UBTD2, Ubiquitin-like domain-containing protein, Gallus gallus

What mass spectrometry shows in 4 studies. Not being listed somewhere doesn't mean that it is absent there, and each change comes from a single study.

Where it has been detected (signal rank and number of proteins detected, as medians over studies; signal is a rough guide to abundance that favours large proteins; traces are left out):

- brain: no. 3400 of 6300 (1 study)
- DT40 cells: no. 4100 of 6100 (1 study)

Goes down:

- day 15 vs day 1 of chondrogenic culture [chondrogenic micromass cultures from chicken embryonic limb bud chondroprogenitor cells]: 2.2x (n=3)

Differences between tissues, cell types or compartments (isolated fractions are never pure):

- migrasomes (collagen) vs cell body [Gallus gallus embryo cells]: 2.3x higher (n=3)